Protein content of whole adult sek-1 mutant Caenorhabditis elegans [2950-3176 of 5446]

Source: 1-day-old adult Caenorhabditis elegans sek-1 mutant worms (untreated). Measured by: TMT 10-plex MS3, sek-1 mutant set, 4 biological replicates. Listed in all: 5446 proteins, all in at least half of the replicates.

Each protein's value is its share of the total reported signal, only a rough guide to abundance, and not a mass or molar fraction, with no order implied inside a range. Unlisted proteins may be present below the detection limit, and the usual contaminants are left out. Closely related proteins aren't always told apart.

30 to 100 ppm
Amino Acid Transporter (aat-9) [Q9NA91]; A-to-I RNA editing regulator adr-1 (adr-1) [Q9U3D6]; Alpha-1,2-mannosyltransferase algn-9 (algn-9) [P54002]; ALdehyde deHydrogenase (alh-11) [Q20352]; AQuaPorin or aquaglyceroporin related (aqp-8) [Q7Z137]; ADP-ribosylation factor-like protein 8B (arl-8) [G5EDC6]; Autophagy-related protein 2 (atg-2) [Q21480]; Amino acid Transporter GlycoProtein subunit (atgp-1) [Q9XVU3]; Solute carrier family 12 protein B0303.11 (B0303.11) [P34261]; BCAS splicing factor homolog (bcas-2) [Q22417]; BED-type zinc finger putative transcription factor (bed-2) [Q9XWZ9]; Sensitive to high expression protein 9, mitochondrial (C01H6.8) [A5JYT3]; Piwi domain-containing protein (C04F12.1) [Q9XVF1]; Uncharacterized protein (C05C10.2) [Q95ZZ3]; Phosphatidylcholine transfer protein (C06H2.2) [Q17764]; F-box domain-containing protein (C14B1.3) [Q17962]; C2H2-type domain-containing protein (C16A3.4) [Q18037]; uS12 prolyl 3-hydroxylase (C17G10.1) [Q09973]; Uncharacterized protein (C25A8.2) [Q18144]; NADH dehydrogenase [ubiquinone] 1 beta subcomplex subunit 5, mitochondrial (C25H3.9) [H2KYV1]; Uncharacterized protein C26F1.3 (C26F1.3) [Q18232]; Phospholipid scramblase (C27B7.2) [Q18242]; Ethylmalonyl-CoA decarboxylase (C32E8.9) [P91130].
RNA polymerase II-associated protein 3 (C33H5.8) [Q18405]; Telo_bind domain-containing protein (C49A9.2) [O44154]; Nuclear speckle splicing regulatory protein 1 homolog (ccdc-55) [Q09252]; Cation diffusion facilitator family protein 1 (cdf-1) [Q95QW4]; Glycosyltransferase 25 family member (CELE_D2045.9) [Q18989]; Integrator complex subunit 11 (CELE_F10B5.8) [Q9U3K2]; Uncharacterized protein (CELE_F10G7.10) [Q1W0R7]; Bromo domain-containing protein (CELE_F13C5.2) [O76561]; Transmembrane protein (CELE_F13D12.5) [Q19393]; Lebercilin domain-containing protein (CELE_F18H3.4) [Q19580]; Serine protease K12H4.7 (CELE_F19C7.2) [Q19589]; DUF4149 domain-containing protein (CELE_F21F3.6) [P91269]; Ceramide transfer protein (CELE_F25H2.6) [Q93569]; Flavoprotein domain-containing protein (CELE_F25H9.6) [P91988]; Lipid droplet-associated hydrolase (CELE_F26A3.1) [Q93595]; CUB-like domain-containing protein (CELE_F35E12.6) [O02358]; EGF-like domain-containing protein (CELE_F40A3.2) [O16265]; ZM domain-containing protein (CELE_F41B4.1) [Q966J6]; PH domain-containing protein (CELE_F42C5.9) [Q20329]; PWWP domain-containing protein (CELE_F43G9.4) [Q93718]; ANK_REP_REGION domain-containing protein (CELE_F45F2.10) [Q22974]; Ribonuclease kappa (CELE_F49C12.12) [Q20589]; BAT2 N-terminal domain-containing protein (CELE_F52G3.1) [Q9GZI0].
Zf-C3H1 domain-containing protein (CELE_F53C11.5) [Q93763]; Uncharacterized protein (CELE_F54D11.4) [J3K004]; BAI1-associated protein 3 (CELE_F54G2.1) [Q400L7]; Major sperm protein (CELE_F58E6.5) [Q20981]; Secreted protein (CELE_F59B1.2) [O61880]; Major sperm protein (CELE_K05F1.9) [Q21246]; Translocon-associated protein subunit beta (CELE_K08F4.3) [Q21352]; BSD domain-containing protein (CELE_R02D3.3) [O44499]; Uncharacterized protein (CELE_R02D5.7) [O62323]; Dynein axonemal light chain 1 (CELE_R02F11.4) [O16366]; Non-lysosomal glucosylceramidase (CELE_R08F11.1) [O01893]; Ditrans,polycis-polyprenyl diphosphate synthase ((2E,6E)-farnesyl diphosphate specific) (CELE_T01G1.4) [Q5FC21]; Protein kinase domain-containing protein (CELE_T01G5.1) [O18008]; Dephospho-CoA kinase 2 (CELE_T05G5.5) [E5QCF8]; Glycosyltransferase family 92 protein (CELE_T06A1.5) [O61929]; Small-subunit processome Utp12 domain-containing protein (CELE_T10B5.3) [O76407]; HotDog ACOT-type domain-containing protein (CELE_T22B7.7) [Q23044]; Vacuolar protein sorting-associated protein VTA1 homolog (CELE_T23G11.7) [O45812]; THUMP domain-containing protein (CELE_W02G9.3) [O61900]; N-acetylgalactosaminide beta-1,3-galactosyltransferase (CELE_W09D10.5) [O18184]; sphinganine-1-phosphate aldolase (CELE_Y104H12D.3) [Q966E7]; DNA repair and recombination protein RAD54-like (CELE_Y116A8C.13) [Q9U2S8]; Solute carrier organic anion transporter family member (CELE_Y32F6B.1) [O62421].
ABC1 atypical kinase-like domain-containing protein (CELE_Y32H12A.7) [Q9N534]; Copper transport protein 86 (CELE_Y37H9A.1) [Q9U2M9]; Cytochrome Oxidase Assembly subunits (CELE_Y38C1AA.14) [D6RYE0]; DUF7087 domain-containing protein (CELE_Y38C1AA.7) [Q9N431]; Secreted protein (CELE_Y39A1A.24) [Q9XX20]; Transmembrane 9 superfamily member (CELE_Y41D4A.4) [U4PRX8]; ER membrane protein complex subunit 10 (CELE_Y43F8C.7) [Q9XWP1]; Pre-rRNA-processing protein TSR2 homolog (CELE_Y51H4A.15) [Q2HQJ8]; Nuclear nucleic acid-binding protein C1D (CELE_Y51H7C.7) [Q9N3J4]; HEPN_LA2681 domain-containing protein (CELE_Y53F4B.21) [Q9NA99]; Conserved plasma membrane protein (CELE_Y54E5A.8) [G5EG37]; ATP-dependent DNA helicase (CELE_Y69H2.7) [K8F7X9]; Gamma-glutamyltranspeptidase 1 (CELE_Y7A9A.1) [O18256]; RING-type domain-containing protein (CELE_ZK1240.2) [O16682]; Flocculation protein FLO11 (CELE_ZK84.1) [Q23635]; CHromatin Assembly Factor (chaf-2) [Q95XL8]; Caenorhabditis KU (cku-70) [Q9U2D2]; C-type LECtin (clec-10) [O16660]; C-type LECtin (clec-60) [Q23564]; C-type LECtin (clec-61) [Q23565]; CAP-Gly domain-containing linker protein 1 homolog (clip-1) [P34531]; COLlagen (col-129) [Q21556]; COLlagen (col-138) [A3QM98].
COLlagen (col-143) [O17038]; Chromosome Transmission Fidelity factor homolog (ctf-4) [Q19520]; Copper homeostasis protein cutC homolog (cutc-1) [P34630]; Peptidyl-prolyl cis-trans isomerase 4 (cyn-4) [P52012]; Phosphatidylinositol 3,4,5-trisphosphate 3-phosphatase and dual-specificity protein phosphatase daf-18 (daf-18) [G5EE01]; Aspartyl(D) Amino-acyl tRNA Synthetase (dars-2) [P90831]; Lariat debranching enzyme (dbr-1) [Q966M6]; Defective in cullin neddylation protein 1 (dcn-1) [Q9U3C8]; DAF-16/FOXO Controlled, germline Tumor affecting (dct-17) [O02360]; DeHydrogenases, Short chain (dhs-19) [Q22392]; DeHydrogenases, Short chain (dhs-29) [Q19843]; DNaJ domain (Prokaryotic heat shock protein) (dnj-18) [Q22138]; Downstream Of DAF-16 (Regulated by DAF-16) (dod-18) [Q18851]; Mediator of RNA polymerase II transcription subunit 12 (dpy-22) [Q20497]; Condensin complex subunit dpy-26 (dpy-26) [G5EGE9]; Endoribonuclease endu-1 (endu-1) [Q21109]; EXOCyst component (exoc-8) [Q95Q35]; EXOSome (Multiexonuclease complex) component (exos-3) [Q93830]; Uncharacterized monothiol glutaredoxin F10D7.3 (F10D7.3) [Q19297]; Protein F29A7.6 (F29A7.6) [O16207]; Putative esterase F42H10.6 (F42H10.6) [P34419]; Fatty Acid Amide Hydrolase homolog (faah-2) [Q17447]; Fatty Acid/Retinol binding protein (far-5) [Q19480].
Flavin-containing monooxygenase (fmo-1) [G5EDP6]; FERM domain (Protein4.1-ezrin-radixin-moesin) family (frm-4) [H2KYZ7]; GRIP and coiled-coil domain-containing protein 2 (gcc-2) [P34562]; Germinal Center Kinase family (gck-4) [O17566]; YEATS domain-containing protein (gfl-1) [Q21501]; GIT1 (Mammalian G protein-coupled receptor kinase InTeractor 1) homolog (git-1) [Q19467]; Globin-like protein (glb-1) [P30627]; ATP-dependent RNA helicase glh-3 (glh-3) [O01836]; Glutaredoxin domain-containing protein (glrx-21) [Q9N4P2]; Protein CLEC16A homolog (gop-1) [P46578]; Golgi SNAP receptor complex member 1 (gos-28) [Q95ZW1]; Glutathione peroxidase 1 (gpx-1) [O02621]; GRound-Like (Grd related) (grl-15) [Q9XW83]; GRound-Like (Grd related) (grl-16) [H2L083]; Glutathione s-transferase kappa 2 (gstk-2) [Q18973]; HAlF transporter (PGP related) (haf-2) [O02086]; CENP-C-like protein HCP-4 (hcp-4) [G5EDA3]; Small RNA 2'-O-methyltransferase (henn-1) [P34283]; Hydroxymethylglutaryl-CoA synthase (hmgs-1) [P54871]; Zinc phosphodiesterase ELAC protein 2 homolog (hoe-1) [O44476]; Inner Mitochondrial Membrane Protease (immp-2) [Q9N371]; Intracelllar PhosphoLipase A family (ipla-7) [G5EF58]; Kinesin Light Chain (klc-1) [H9G2T2].
Fatty acid-binding protein homolog 4 (lbp-4) [Q23092]; Ragulator complex protein LAMTOR2 homolog (lmtr-2) [Q9N2U6]; ELRR (Extracellular Leucine-Rich Repeat) ONly (lron-9) [O02329]; Melanoma-Associated-antiGEn homolog (mage-1) [O01549]; MAP kinase-activated protein kinase mak-2 (mak-2) [Q965G5]; Cell division cycle protein 23 homolog (mat-3) [Q19294]; MonoCarboxylate Transporter family (mct-2) [Q9UAT3]; MAD (Yeast Mitosis arrest DeFicient) related (mdf-2) [Q9NGT3]; Mediator of RNA polymerase II transcription subunit 8 (mdt-8) [Q9U1W2]; Tubulin alpha-3 chain (mec-12) [P91910]; Mitochondrial Rho GTPase 1 (miro-1) [Q94263]; Molting protein mlt-10 (mlt-10) [O76555]; Probable U2 small nuclear ribonucleoprotein A' (mog-2) [Q9BLB6]; MO25 (MOuse embryo scaffolding Protein) homolog (mop-25.1) [Q21643]; Mitochondrial Ribosomal Protein, Large (mrpl-39) [Q4W5T0]; Mitochondrial Ribosomal Protein, Large (mrpl-4) [O17005]; MethylTransferase modifying glutamine (Q) (mtq-2) [O16582]; Metaxin-1 homolog (mtx-1) [O45503]; Zinc metalloproteinase nas-11 (nas-11) [Q21432]; NCAM (Neural cell adhesion molecule) homolog (ncam-1) [Q8MQ86]; ANK_REP_REGION domain-containing protein (nrde-4) [H2KYL3]; Torsin-like protein (ooc-5) [Q95NU5]; OXA mitochondrial inner membrane insertase homolog (oxa-1) [O02207].
Protein PAT1 homolog 1 (patr-1) [Q20374]; Peptidyl-prolyl cis-trans isomerase (pinn-4) [Q9NAF9]; PLeiotropic ReGulator (Vertebrate) homolog (plrg-1) [G5EEL2]; Ribonucleases P/MRP protein subunit popl-1 (popl-1) [Q11188]; Putative RNA exonuclease pqe-1 (pqe-1) [Q10124]; Prion-like-(Q/N-rich)-domain-bearing protein (pqn-22) [V6CLQ8]; Vertebrate Pre-mRNA Processing Factor (prpf-4) [Q19727]; Putative peroxisomal biogenesis factor 19 (prx-19) [P34453]; Protein Up-regulated in Daf-2(Gf) (pud-1.2) [G5EET8]; PUF (Pumilio/FBF) domain-containing (puf-11) [Q8IU00]; Peroxidasin homolog pxn-1 (pxn-1) [Q1ENI8]; Putative pyrroline-5-carboxylate reductase 4 (pycr-4) [Q20848]; Putative ATP synthase subunit epsilon, mitochondrial (R05D3.6) [P34539]; Nitric oxide synthase-interacting protein homolog (R05G6.4) [Q21755]; Ras-related protein Rab-18 (rab-18) [Q8MXS1]; Ras-related protein rab-6.1 (rab-6.1) [P34213]; Serine/threonine-protein kinase RIO2 (riok-2) [Q95Q34]; Putative RNA polymerase II subunit B1 CTD phosphatase rpap-2 (rpap-2) [P30641]; DNA-directed RNA polymerase (rpom-1) [A5PEY3]; Tudor domain-containing protein (rsd-6) [Q19491]; Probable splicing factor, arginine/serine-rich 6 (rsp-6) [Q18409]; SAM (S-Adenosyl Methionine) Transporter (samt-1) [Q9N3A9]; Spindle assembly abnormal protein 6 (sas-6) [O62479].
Histone-lysine N-methyltransferase set-26 (set-26) [Q9U263]; SF1 protein (sfa-1) [G5EF97]; Peptidyl-prolyl cis-trans isomerase sig-7 (sig-7) [G5EEW6]; Small ubiquitin-related modifier (smo-1) [P55853]; Smu-1 suppressor of mec-8 and unc-52 protein (smu-1) [G5EEG7]; Probable small nuclear ribonucleoprotein-associated protein B (snr-2) [P91918]; Sorbin and SH3 domain-containing protein 1 homolog (sorb-1) [G5EC32]; Nematode cuticle collagen N-terminal domain-containing protein (sqt-2) [O17209]; Helicase ssl-1 (ssl-1) [Q9NEL2]; SWI/SNF chromatin remodeling complex subunit swsn-7 (swsn-7) [Q09441]; Uncharacterized protein T09B9.4 (T09B9.4) [Q09350]; Uncharacterized protein T28D9.1 (T28D9.1) [Q10020]; Temporal Asymmetry between Division of Sister cells (tads-1) [O02209]; Cathepsin F (tag-196) [O16454]; Uncharacterized protein (tag-322) [Q18407]; sphinganine-1-phosphate aldolase (tag-38) [Q17456]; TGF-beta-activated kinase 1 and MAP3K7-binding protein 1 (tap-1) [G5EEM6]; Tubulin alpha-2 chain (tba-2) [P34690]; Tubulin-specific chaperone A (tbca-1) [Q95XR1]; Tumorous Enhancer of Glp-1(Gf) (teg-1) [Q9NAH3]; TEStin (Human testis-derived transcript) homolog (tes-1) [Q17525]; TropoMoDulin (tmd-2) [Q8I7M7]; Transducer of Cdc42-dependent actin assembly protein 2 homolog (toca-2) [Q9XUS7].
Transient receptor potential cation channel subfamily A member 1 homolog (trpa-1) [Q18297]; TransThyretin-Related family domain (ttr-17) [Q9XWL1]; TransThyretin-Related family domain (ttr-8) [Q95Y93]; Thymidylate synthase (tyms-1) [Q9N588]; TYRosinase (tyr-2) [Q9XUS8]; UBX domain-containing protein 4 (ubxn-4) [P34631]; Ubiquitin conjugation factor E4 ufd-2 (ufd-2) [Q09349]; UDP-GlucuronosylTransferase (ugt-1) [Q17403]; UDP-glucuronosyltransferase (ugt-30) [O18009]; Putative UDP-glucuronosyltransferase ugt-47 (ugt-47) [Q21706]; Putative UDP-glucuronosyltransferase ugt-48 (ugt-48) [Q18081]; UPF0375 protein ule-4 (ule-4) [O62053]; Ubiquitin Specific Protease (usp-39) [O44787]; WW domain-binding protein wbp-11 (wbp-11) [Q09556]; WD repeat-containing protein wdr-5.1 (wdr-5.1) [Q17963]; (Xeroderma Pigmentosum group F) DNA repair gene homolog (xpf-1) [G5EBZ1]; Ribosomal RNA-processing protein 7 homolog (ZC434.4) [Q23314]; Kinesin-like protein (zen-4) [Q8MQ03]; Zrt (ZRT), Irt-(IRT-) like Protein Transporter (zipt-11) [P91354]; Protein arginine methyltransferase NDUFAF7 homolog, mitochondrial (ZK1128.1) [Q09644].